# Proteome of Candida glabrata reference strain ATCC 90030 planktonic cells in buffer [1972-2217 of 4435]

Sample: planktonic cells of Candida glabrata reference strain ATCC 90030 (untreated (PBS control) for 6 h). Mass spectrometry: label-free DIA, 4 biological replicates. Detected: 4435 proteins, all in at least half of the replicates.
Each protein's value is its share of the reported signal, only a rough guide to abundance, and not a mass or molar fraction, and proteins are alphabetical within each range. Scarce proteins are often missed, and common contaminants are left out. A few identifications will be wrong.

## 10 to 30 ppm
{"gene": "ABD1", "accession": "Q6FML4", "name": "mRNA cap guanine-N(7) methyltransferase"}
{"gene": "AIM23", "accession": "Q6FL71", "name": "Altered inheritance of mitochondria protein 23, mitochondrial"}
{"gene": "AIM5", "accession": "Q6FQ45", "name": "MICOS complex subunit MIC12"}
{"gene": "ALG13", "accession": "Q6FVR6", "name": "UDP-N-acetylglucosamine transferase subunit ALG13"}
{"gene": "APL2", "accession": "Q6FW90", "name": "AP complex subunit beta"}
{"gene": "ARO10", "accession": "Q6FYB3", "name": "Thiamine pyrophosphate-dependent 2-oxo-acid decarboxylase"}
{"gene": "ATG20", "accession": "Q6FR93", "name": "Autophagy-related protein 20"}
{"gene": "ATG27", "accession": "Q6FIW0", "name": "Autophagy-related protein 27"}
{"gene": "AWP3b", "accession": "B4UN32", "name": "Adhesin AWP3b"}
{"gene": "CAGL0A00561g", "accession": "Q6FXU2", "name": "Uncharacterized protein"}
{"gene": "CAGL0A00825g", "accession": "Q6FXX6", "name": "Chromatin structure-remodeling complex subunit SFH1"}
{"gene": "CAGL0A02992g", "accession": "Q6FY46", "name": "Mitochondrial chaperone BCS1"}
{"gene": "CAGL0A03454g", "accession": "Q6FY75", "name": "Bromo domain-containing protein"}
{"gene": "CAGL0A03971g", "accession": "Q6FY96", "name": "Prefoldin subunit 6"}
{"gene": "CAGL0A04323g", "accession": "Q6FXT4", "name": "peptidyl-tRNA hydrolase"}
{"gene": "CAGL0A04477g", "accession": "Q6FXS7", "name": "Ubiquitin carboxyl-terminal hydrolase"}
{"gene": "CAGL0B00748g", "accession": "Q6FX93", "name": "Glucose-induced degradation protein 7"}
{"gene": "CAGL0B01463g", "accession": "Q6FXA6", "name": "Ribosomal RNA-processing protein 40"}
{"gene": "CAGL0B01589g", "accession": "B4UMX4", "name": "Ubiquitin-like domain-containing protein"}
{"gene": "CAGL0B01837g", "accession": "Q6FXD3", "name": "Translation machinery-associated protein 64"}
{"gene": "CAGL0B03553g", "accession": "Q6FXI9", "name": "DNA polymerase V"}
{"gene": "CAGL0B04675g", "accession": "Q6FXM2", "name": "Protein DOM34 homolog"}
{"gene": "CAGL0C00341g", "accession": "Q6FX48", "name": "Replication factor A protein 3"}
{"gene": "CAGL0C01309g", "accession": "Q6FX13", "name": "Uncharacterized protein"}
{"gene": "CAGL0C01463g", "accession": "Q6FX06", "name": "Target of rapamycin complex 1 subunit TCO89"}
{"gene": "CAGL0C01639g", "accession": "Q6FWZ8", "name": "Essential nuclear protein 1"}
{"gene": "CAGL0C01903g", "accession": "Q6FWY6", "name": "Anaphase-promoting complex subunit CDC27"}
{"gene": "CAGL0C01991g", "accession": "Q6FWY2", "name": "Uncharacterized protein"}
{"gene": "CAGL0C02563g", "accession": "Q6FWV6", "name": "Antiviral helicase SKI2"}
{"gene": "CAGL0C02585g", "accession": "Q6FWV5", "name": "ATPase family gene 2 protein"}
{"gene": "CAGL0C03025g", "accession": "Q6FWT5", "name": "Uncharacterized protein"}
{"gene": "CAGL0C03069g", "accession": "Q6FWT3", "name": "CDP-diacylglycerol--serine O-phosphatidyltransferase"}
{"gene": "CAGL0C03509g", "accession": "Q6FWR5", "name": "non-specific serine/threonine protein kinase"}
{"gene": "CAGL0C03894g", "accession": "Q6FWP9", "name": "Alpha-1,3-mannosyltransferase MNT3"}
{"gene": "CAGL0C04697g", "accession": "Q6FWL7", "name": "Manganese/iron superoxide dismutase C-terminal domain-containing protein"}
{"gene": "CAGL0C05203g", "accession": "Q6FWJ4", "name": "MHD domain-containing protein"}
{"gene": "CAGL0D00220g", "accession": "Q6FWH1", "name": "Shuttling pre-60S factor ECM1"}
{"gene": "CAGL0D00704g", "accession": "Q6FWF0", "name": "Endoplasmic reticulum transmembrane protein"}
{"gene": "CAGL0D00990g", "accession": "Q6FWD7", "name": "Serine aminopeptidase S33 domain-containing protein"}
{"gene": "CAGL0D01276g", "accession": "Q6FWC4", "name": "Membrane anchor Opy2 N-terminal domain-containing protein"}
{"gene": "CAGL0D01540g", "accession": "Q6FWB2", "name": "Uncharacterized protein"}
{"gene": "CAGL0D01606g", "accession": "Q6FWA9", "name": "Carrier protein YMC1, mitochondrial"}
{"gene": "CAGL0D01738g", "accession": "Q6FWA3", "name": "AAA+ ATPase domain-containing protein"}
{"gene": "CAGL0D01804g", "accession": "Q6FWA0", "name": "D-serine dehydratase"}
{"gene": "CAGL0D03916g", "accession": "Q6FW08", "name": "Protein interacting with Hsp90 1"}
{"gene": "CAGL0D04004g", "accession": "Q6FW04", "name": "Pyridoxamine 5'-phosphate oxidase Alr4036 family FMN-binding domain-containing protein"}
{"gene": "CAGL0D04950g", "accession": "Q6FVW8", "name": "Lysophosphatidic acid:oleoyl-CoA acyltransferase 1"}
{"gene": "CAGL0D05060g", "accession": "Q6FVW4", "name": "Serine/threonine-protein phosphatase"}
{"gene": "CAGL0D05852g", "accession": "Q6FVT1", "name": "FAS1 domain-containing protein"}
{"gene": "CAGL0D06336g", "accession": "Q6FVR3", "name": "tRNA wybutosine-synthesizing protein 3"}
{"gene": "CAGL0E02915g", "accession": "Q6FVC8", "name": "Family 17 glucosidase SCW11"}
{"gene": "CAGL0E02981g", "accession": "Q6FVC5", "name": "Glycerophosphocholine acyltransferase 1"}
{"gene": "CAGL0E03476g", "accession": "Q6FVA6", "name": "Cell division control protein 25"}
{"gene": "CAGL0E04422g", "accession": "Q6FV64", "name": "Vacuolar protein sorting-associated protein 29"}
{"gene": "CAGL0E04510g", "accession": "Q6FV60", "name": "DDHD domain-containing protein"}
{"gene": "CAGL0E04884g", "accession": "Q6FV44", "name": "C2H2-type domain-containing protein"}
{"gene": "CAGL0E05874g", "accession": "Q6FV00", "name": "Bms1-type G domain-containing protein"}
{"gene": "CAGL0E06182g", "accession": "Q6FUY6", "name": "Kinetochore-associated protein NSL1"}
{"gene": "CAGL0E06336g", "accession": "Q6FUX9", "name": "Signal recognition particle receptor subunit beta"}
{"gene": "CAGL0E06556g", "accession": "Q6FUW9", "name": "Endonuclease/exonuclease/phosphatase domain-containing protein"}
{"gene": "CAGL0F02013g", "accession": "Q6FUN4", "name": "WW domain-containing protein"}
{"gene": "CAGL0F03861g", "accession": "Q6FUF6", "name": "Mevalonate kinase"}
{"gene": "CAGL0F04103g", "accession": "Q6FUE5", "name": "DUF2423 domain-containing protein"}
{"gene": "CAGL0F04873g", "accession": "Q6FUB1", "name": "GH16 domain-containing protein"}
{"gene": "CAGL0F05071g", "accession": "Q6FUA2", "name": "Enoyl-CoA hydratase/isomerase domain-containing protein"}
{"gene": "CAGL0F05225g", "accession": "Q6FU95", "name": "Pre-mRNA-splicing factor SPP381"}
{"gene": "CAGL0F06721g", "accession": "Q6FU34", "name": "Signal peptidase complex catalytic subunit SEC11"}
{"gene": "CAGL0F06853g", "accession": "Q6FU28", "name": "Uncharacterized protein"}
{"gene": "CAGL0F07381g", "accession": "Q6FU06", "name": "TBP-associated factor 6"}
{"gene": "CAGL0G01606g", "accession": "Q6FTL3", "name": "Alanyl-transfer RNA synthetases family profile domain-containing protein"}
{"gene": "CAGL0G01881g", "accession": "Q6FTK1", "name": "Large ribosomal subunit protein mL43"}
{"gene": "CAGL0G02739g", "accession": "Q6FTG2", "name": "HTH APSES-type domain-containing protein"}
{"gene": "CAGL0G03399g", "accession": "Q6FTD3", "name": "Uncharacterized protein"}
{"gene": "CAGL0G04741g", "accession": "Q6FT78", "name": "2-isopropylmalate synthase"}
{"gene": "CAGL0G05071g", "accession": "Q6FT63", "name": "serine C-palmitoyltransferase"}
{"gene": "CAGL0G06974g", "accession": "Q6FSY0", "name": "DNA-directed RNA polymerase III subunit RPC9"}
{"gene": "CAGL0G08294g", "accession": "Q6FSS0", "name": "GPN-loop GTPase 3"}
{"gene": "CAGL0G09889g", "accession": "Q6FSK4", "name": "THIF-type NAD/FAD binding fold domain-containing protein"}
{"gene": "CAGL0G10065g", "accession": "Q6FSJ6", "name": "EF-hand domain-containing protein"}
{"gene": "CAGL0H01265g", "accession": "Q6FSE1", "name": "Signal recognition particle receptor subunit alpha homolog"}
{"gene": "CAGL0H01441g", "accession": "Q6FSD3", "name": "PUA domain-containing protein"}
{"gene": "CAGL0H02167g", "accession": "Q6FSA5", "name": "Sorting assembly machinery 35 kDa subunit"}
{"gene": "CAGL0H03443g", "accession": "Q6FS51", "name": "Heat shock transcription factor"}
{"gene": "CAGL0H04477g", "accession": "Q6FS05", "name": "Phospholipid-transporting ATPase"}
{"gene": "CAGL0H05533g", "accession": "Q6FRV8", "name": "TATA-binding protein-associated factor mot1"}
{"gene": "CAGL0H05929g", "accession": "Q6FRU0", "name": "GYF domain-containing protein"}
{"gene": "CAGL0H06523g", "accession": "Q6FRR5", "name": "Pantoate--beta-alanine ligase"}
{"gene": "CAGL0H07425g", "accession": "Q6FRM4", "name": "Cns1/TTC4 wheel domain-containing protein"}
{"gene": "CAGL0H07513g", "accession": "Q6FRM0", "name": "Very-long-chain 3-oxoacyl-CoA reductase"}
{"gene": "CAGL0H07909g", "accession": "Q6FRK2", "name": "Exocyst complex component SEC15"}
{"gene": "CAGL0H10186g", "accession": "Q6FRA4", "name": "Ubiquitin carboxyl-terminal hydrolase"}
{"gene": "CAGL0H10384g", "accession": "Q6FR95", "name": "Ribosomal RNA-processing protein 42"}
{"gene": "CAGL0I00264g", "accession": "Q6FR80", "name": "Glutathione peroxidase"}
{"gene": "CAGL0I02310g", "accession": "Q6FQZ2", "name": "THO complex subunit THP2"}
{"gene": "CAGL0I02838g", "accession": "Q6FQX0", "name": "C2H2-type domain-containing protein"}
{"gene": "CAGL0I03256g", "accession": "Q6FQV4", "name": "DNA polymerase delta subunit 3"}
{"gene": "CAGL0I03388g", "accession": "Q6FQU9", "name": "NOT2/NOT3/NOT5 C-terminal domain-containing protein"}
{"gene": "CAGL0I04114g", "accession": "Q6FQR6", "name": "Vacuolar import and degradation protein 30"}
{"gene": "CAGL0I04312g", "accession": "Q6FQQ8", "name": "Calcium-transporting ATPase"}
{"gene": "CAGL0I05456g", "accession": "Q6FQK8", "name": "Protein MPE1"}
{"gene": "CAGL0I05962g", "accession": "Q6FQI5", "name": "IME2-dependent-signaling protein"}
{"gene": "CAGL0I06831g", "accession": "Q6FQE7", "name": "Cytochrome c oxidase assembly protein COX15"}
{"gene": "CAGL0I07161g", "accession": "Q6FQD3", "name": "Uncharacterized protein"}
{"gene": "CAGL0I07205g", "accession": "Q6FQD1", "name": "UBA domain-containing protein"}
{"gene": "CAGL0I08987g", "accession": "Q6FQ57", "name": "Argininosuccinate lyase"}
{"gene": "CAGL0I09174g", "accession": "Q6FQ49", "name": "BOD1/SHG1 domain-containing protein"}
{"gene": "CAGL0I09900g", "accession": "Q6FQ16", "name": "RRM domain-containing protein"}
{"gene": "CAGL0J00275g", "accession": "Q6FPX1", "name": "Exosome complex component RRP45"}
{"gene": "CAGL0J00385g", "accession": "Q6FPW6", "name": "Serine hydrolase domain-containing protein"}
{"gene": "CAGL0J02310g", "accession": "F2Z605", "name": "BAG domain-containing protein"}
{"gene": "CAGL0J03146g", "accession": "Q6FPK3", "name": "Ribonucleoside-diphosphate reductase"}
{"gene": "CAGL0J03476g", "accession": "Q6FPI9", "name": "Ribosome assembly protein 4"}
{"gene": "CAGL0J05632g", "accession": "Q6FP94", "name": "GTP-binding protein RHO2"}
{"gene": "CAGL0J07040g", "accession": "Q6FP32", "name": "Glycerophosphodiester phosphodiesterase GDE1"}
{"gene": "CAGL0J07172g", "accession": "Q6FP26", "name": "Calponin-homology (CH) domain-containing protein"}
{"gene": "CAGL0J07920g", "accession": "Q6FNZ2", "name": "Folic acid synthesis protein fol1"}
{"gene": "CAGL0J07986g", "accession": "Q6FNY9", "name": "Essential protein Yae1 N-terminal domain-containing protein"}
{"gene": "CAGL0J08316g", "accession": "Q6FNX4", "name": "AB hydrolase-1 domain-containing protein"}
{"gene": "CAGL0J09130g", "accession": "Q6FNT8", "name": "R3H domain-containing protein"}
{"gene": "CAGL0J10340g", "accession": "Q6FNN3", "name": "Nucleoporin SEH1"}
{"gene": "CAGL0J10582g", "accession": "Q6FNM2", "name": "Protein PSP2"}
{"gene": "CAGL0J10670g", "accession": "Q6FNL9", "name": "MIF4G domain-containing protein"}
{"gene": "CAGL0J10780g", "accession": "Q6FNL4", "name": "PH domain-containing protein"}
{"gene": "CAGL0K00231g", "accession": "Q6FNG0", "name": "5-oxoprolinase"}
{"gene": "CAGL0K00737g", "accession": "Q6FND8", "name": "N-acetyltransferase SLI1"}
{"gene": "CAGL0K00781g", "accession": "Q6FND6", "name": "OBG-type G domain-containing protein"}
{"gene": "CAGL0K00979g", "accession": "Q6FNC7", "name": "Dolichyl-phosphate-mannose--protein mannosyltransferase"}
{"gene": "CAGL0K02101g", "accession": "Q6FN78", "name": "Negative regulator of sporulation PMD1"}
{"gene": "CAGL0K02563g", "accession": "Q6FN57", "name": "RING finger protein ETP1"}
{"gene": "CAGL0K02893g", "accession": "Q6FN44", "name": "Cytochrome b-c1 complex subunit 10"}
{"gene": "CAGL0K03069g", "accession": "Q6FN36", "name": "Cytochrome b5 heme-binding domain-containing protein"}
{"gene": "CAGL0K03421g", "accession": "Q6FN21", "name": "phosphoglucomutase (alpha-D-glucose-1,6-bisphosphate-dependent)"}
{"gene": "CAGL0K03575g", "accession": "Q6FN14", "name": "Uncharacterized protein"}
{"gene": "CAGL0K03839g", "accession": "Q6FN02", "name": "Uncharacterized protein"}
{"gene": "CAGL0K05511g", "accession": "Q6FMS9", "name": "Tr-type G domain-containing protein"}
{"gene": "CAGL0K05753g", "accession": "Q6FMR8", "name": "Amino acid permease/ SLC12A domain-containing protein"}
{"gene": "CAGL0K07111g", "accession": "B4UN37", "name": "DASH complex subunit DAD3"}
{"gene": "CAGL0K09020g", "accession": "Q6FMD1", "name": "N-acetyltransferase domain-containing protein"}
{"gene": "CAGL0K09746g", "accession": "Q6FMA2", "name": "Uncharacterized protein"}
{"gene": "CAGL0K10120g", "accession": "Q6FM85", "name": "Protein PET100, mitochondrial"}
{"gene": "CAGL0K11066g", "accession": "Q6FM47", "name": "Acetyltransferase"}
{"gene": "CAGL0K12936g", "accession": "Q6FLW5", "name": "SWI/SNF global transcription activator complex subunit SWP82"}
{"gene": "CAGL0K13024g", "accession": "Q6FLW1", "name": "Hyphally-regulated cell wall protein N-terminal domain-containing protein"}
{"gene": "CAGL0L01243g", "accession": "Q6FLR7", "name": "Guanosine-diphosphatase"}
{"gene": "CAGL0L02057g", "accession": "Q6FLN5", "name": "HTH TFE/IIEalpha-type domain-containing protein"}
{"gene": "CAGL0L02189g", "accession": "Q6FLM9", "name": "Bromo domain-containing protein"}
{"gene": "CAGL0L02431g", "accession": "Q6FLL8", "name": "Thioredoxin domain-containing protein"}
{"gene": "CAGL0L02871g", "accession": "Q6FLJ8", "name": "Nucleolar complex protein 2"}
{"gene": "CAGL0L03938g", "accession": "Q6FLE9", "name": "AB hydrolase-1 domain-containing protein"}
{"gene": "CAGL0L04004g", "accession": "Q6FLE6", "name": "Nudix hydrolase domain-containing protein"}
{"gene": "CAGL0L04730g", "accession": "Q6FLB3", "name": "SURF1-like protein"}
{"gene": "CAGL0L04928g", "accession": "Q6FLA5", "name": "Peptidase S59 domain-containing protein"}
{"gene": "CAGL0L06424g", "accession": "Q6FL40", "name": "Covalently bound cell wall protein 22"}
{"gene": "CAGL0L07348g", "accession": "Q6FKZ7", "name": "DNA polymerase"}
{"gene": "CAGL0L08756g", "accession": "Q6FKT8", "name": "Uncharacterized protein"}
{"gene": "CAGL0L08822g", "accession": "Q6FKT5", "name": "Ribosome quality control complex subunit 2"}
{"gene": "CAGL0L09801g", "accession": "Q6FKP6", "name": "Protein farnesyltransferase/geranylgeranyltransferase type-1 subunit alpha"}
{"gene": "CAGL0L11418g", "accession": "Q6FKI0", "name": "Conserved oligomeric Golgi complex subunit 8"}
{"gene": "CAGL0L11638g", "accession": "Q6FKH0", "name": "Uncharacterized protein"}
{"gene": "CAGL0L13134g", "accession": "Q6FKA4", "name": "VASt domain-containing protein"}
{"gene": "CAGL0M00990g", "accession": "Q6FK55", "name": "Helicase SEN1"}
{"gene": "CAGL0M01320g", "accession": "Q6FK42", "name": "UBX domain-containing protein"}
{"gene": "CAGL0M02893g", "accession": "Q6FJX2", "name": "MHD domain-containing protein"}
{"gene": "CAGL0M03311g", "accession": "Q6FJV3", "name": "Glutathione transferase 3"}
{"gene": "CAGL0M04939g", "accession": "Q6FJN2", "name": "Uncharacterized protein"}
{"gene": "CAGL0M05291g", "accession": "Q6FJL8", "name": "Uncharacterized protein"}
{"gene": "CAGL0M05775g", "accession": "Q6FJJ7", "name": "60S ribosome subunit biogenesis protein NIP7"}
{"gene": "CAGL0M05995g", "accession": "Q6FJI7", "name": "Protein PET10"}
{"gene": "CAGL0M06369g", "accession": "Q6FJH0", "name": "Elongator complex protein 3"}
{"gene": "CAGL0M06699g", "accession": "Q6FJF5", "name": "Transcriptional regulatory protein SDS3"}
{"gene": "CAGL0M07117g", "accession": "Q6FJD7", "name": "Chromosome transmission fidelity protein 8"}
{"gene": "CAGL0M07227g", "accession": "Q6FJD2", "name": "U3 small nucleolar RNA-associated protein 9"}
{"gene": "CAGL0M07568g", "accession": "Q6FJB7", "name": "E2 ubiquitin-conjugating enzyme"}
{"gene": "CAGL0M08008g", "accession": "Q6FJA0", "name": "RAVE complex protein Rav1 C-terminal domain-containing protein"}
{"gene": "CAGL0M08316g", "accession": "Q6FJ87", "name": "Protein kinase domain-containing protein"}
{"gene": "CAGL0M08844g", "accession": "Q6FJ64", "name": "Ribosomal lysine N-methyltransferase 4"}
{"gene": "CAGL0M09185g", "accession": "Q6FJ51", "name": "ER membrane protein complex subunit 2"}
{"gene": "CAGL0M09339g", "accession": "Q6FJ44", "name": "Mitochondrial intermembrane space cysteine motif-containing protein MIX23"}
{"gene": "CAGL0M09383g", "accession": "Q6FJ42", "name": "Uncharacterized protein"}
{"gene": "CAGL0M11220g", "accession": "Q6FIW6", "name": "Double-strand break repair protein"}
{"gene": "CAGL0M11902g", "accession": "Q6FIT5", "name": "SWIRM domain-containing protein"}
{"gene": "CAGL0M12012g", "accession": "Q6FIT0", "name": "Holocytochrome c-type synthase"}
{"gene": "CAGL0M12474g", "accession": "Q6FIQ9", "name": "Uncharacterized protein"}
{"gene": "CAGL0M12925g", "accession": "Q6FIN9", "name": "2-deoxyglucose-6-phosphate phosphatase 2"}
{"gene": "CAGL0M12969g", "accession": "Q6FIN7", "name": "Uncharacterized protein"}
{"gene": "CAGL0M13783g", "accession": "Q6FIK1", "name": "ubiquitinyl hydrolase 1"}
{"gene": "CCA1", "accession": "Q9P4S5", "name": "CCA tRNA nucleotidyltransferase, mitochondrial"}
{"gene": "CEG1", "accession": "Q6FQ31", "name": "mRNA-capping enzyme subunit alpha"}
{"gene": "CKB1", "accession": "Q6FXV5", "name": "Casein kinase II subunit beta"}
{"gene": "CST6", "accession": "Q6FQL9", "name": "BZIP domain-containing protein"}
{"gene": "CWH43", "accession": "Q6FKX5", "name": "Protein CWH43"}
{"gene": "DLD1", "accession": "Q6FQM0", "name": "D-lactate dehydrogenase (cytochrome)"}
{"gene": "DOT1", "accession": "Q6FNM5", "name": "Histone-lysine N-methyltransferase, H3 lysine-79 specific"}
{"gene": "FES1", "accession": "Q6FM01", "name": "Hsp70 nucleotide exchange factor FES1"}
{"gene": "FIS1", "accession": "Q6FIQ1", "name": "Mitochondrial fission 1 protein"}
{"gene": "FYV8", "accession": "Q6FSM8", "name": "Protein FYV8"}
{"gene": "GCN3", "accession": "F2Z6A2", "name": "Translation initiation factor eIF2B subunit alpha"}
{"gene": "GIP4", "accession": "Q6FIU0", "name": "GLC7-interacting protein 4"}
{"gene": "HFD1", "accession": "Q6FN17", "name": "Aldehyde dehydrogenase"}
{"gene": "HIR3", "accession": "Q6FK87", "name": "Histone transcription regulator 3 homolog"}
{"gene": "HSE1", "accession": "Q6FN49", "name": "Class E vacuolar protein-sorting machinery protein HSE1"}
{"gene": "IMP4", "accession": "Q6FNN7", "name": "U3 small nucleolar ribonucleoprotein protein IMP4"}
{"gene": "ISW2", "accession": "Q6FQ29", "name": "ISWI chromatin-remodeling complex ATPase ISW2"}
{"gene": "KEX1", "accession": "Q6FTM9", "name": "Pheromone-processing carboxypeptidase KEX1"}
{"gene": "LYS2", "accession": "Q6FMI5", "name": "L-2-aminoadipate reductase large subunit"}
{"gene": "LYS4", "accession": "Q6FM51", "name": "Homoaconitase, mitochondrial"}
{"gene": "MAF1", "accession": "Q6FIZ7", "name": "Repressor of RNA polymerase III transcription MAF1"}
{"gene": "MCM1", "accession": "Q6FPY6", "name": "MADS-box domain-containing protein"}
{"gene": "MCX1", "accession": "Q6FMM0", "name": "Uncharacterized protein"}
{"gene": "MYO5", "accession": "Q6FN18", "name": "Myosin-5"}
{"gene": "NAT10", "accession": "Q6FMA6", "name": "RNA cytidine acetyltransferase"}
{"gene": "NMA111", "accession": "Q6FLE2", "name": "Pro-apoptotic serine protease NMA111"}
{"gene": "NMT1", "accession": "O74234", "name": "Glycylpeptide N-tetradecanoyltransferase"}
{"gene": "NOP9", "accession": "Q6FUX0", "name": "Nucleolar protein 9"}
{"gene": "NPL4", "accession": "Q6FJI2", "name": "Nuclear protein localization protein 4"}
{"gene": "NSA1", "accession": "Q6FU05", "name": "Ribosome biogenesis protein NSA1"}
{"gene": "OCA1", "accession": "Q6FSZ8", "name": "Putative tyrosine-protein phosphatase OCA1"}
{"gene": "PAN2", "accession": "Q6FS70", "name": "PAN2-PAN3 deadenylation complex catalytic subunit PAN2"}
{"gene": "PDC5", "accession": "Q6FTF3", "name": "Pyruvate decarboxylase"}
{"gene": "PET117", "accession": "Q6FPL3", "name": "Protein PET117, mitochondrial"}
{"gene": "PHM3", "accession": "Q6FSY1", "name": "Vacuolar transporter chaperone complex subunit 4"}
{"gene": "PSE1", "accession": "Q6FIJ7", "name": "TOG domain-containing protein"}
{"gene": "PXR1", "accession": "Q6FTR8", "name": "Protein PXR1"}
{"gene": "RAI1", "accession": "Q6FWY5", "name": "Decapping nuclease RAI1"}
{"gene": "RIF1", "accession": "Q6FXJ6", "name": "Telomere-associated protein Rif1 N-terminal domain-containing protein"}
{"gene": "RLP24", "accession": "Q6FPU0", "name": "Ribosome biogenesis protein RLP24"}
{"gene": "ROT2", "accession": "Q6FML8", "name": "Glucosidase II subunit alpha"}
{"gene": "SBE22", "accession": "Q6FKH3", "name": "Protein SBE22"}
{"gene": "SED4", "accession": "Q6FPI5", "name": "Putative guanine nucleotide-exchange factor SED4"}
{"gene": "SIR3", "accession": "Q6FK65", "name": "BAH domain-containing protein"}
{"gene": "SNX4", "accession": "Q6FPT9", "name": "Sorting nexin-4"}
{"gene": "SOP4", "accession": "Q6FNE2", "name": "Protein SOP4"}
{"gene": "SPB1", "accession": "Q6FX63", "name": "AdoMet-dependent rRNA methyltransferase SPB1"}
{"gene": "SPC42", "accession": "Q6FLP6", "name": "Spindle pole body component SPC42"}
{"gene": "SPT7", "accession": "Q6FK24", "name": "SAGA complex subunit Spt7"}
{"gene": "SQS1", "accession": "Q6FP19", "name": "Protein SQS1"}
{"gene": "SRB2", "accession": "Q6FVZ8", "name": "Mediator of RNA polymerase II transcription subunit 20"}
{"gene": "SRB4", "accession": "Q6FQ87", "name": "Mediator of RNA polymerase II transcription subunit 17"}
{"gene": "SRB5", "accession": "Q6FSU0", "name": "Mediator of RNA polymerase II transcription subunit 18"}
{"gene": "TBF1", "accession": "Q6FJX7", "name": "Uncharacterized protein"}
{"gene": "TRM61", "accession": "Q6FL77", "name": "tRNA (adenine(58)-N(1))-methyltransferase catalytic subunit TRM61"}
{"gene": "UPC2A", "accession": "Q6FX18", "name": "Zn(2)-C6 fungal-type domain-containing protein"}
{"gene": "URE2", "accession": "Q8NJR5", "name": "Protein URE2"}
{"gene": "UTP25", "accession": "Q6FVZ6", "name": "U3 small nucleolar RNA-associated protein 25"}
{"gene": "VIP1", "accession": "Q6FJ21", "name": "Inositol hexakisphosphate and diphosphoinositol-pentakisphosphate kinase"}
{"gene": "YPS8", "accession": "Q6FVH6", "name": "Peptidase A1 domain-containing protein"}